== Neurospora crassa V-type proton ATPase subunit a (vph-1) [Q01290] ==

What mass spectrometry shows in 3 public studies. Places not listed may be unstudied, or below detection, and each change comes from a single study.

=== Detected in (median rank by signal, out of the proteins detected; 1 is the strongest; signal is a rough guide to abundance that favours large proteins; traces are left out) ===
conidia  no. 580 of 3600 (1 study)
mycelium  no. 630 of 3600 (1 study)
cultured cells  no. 730 of 3200 (2 studies, 630 to 830)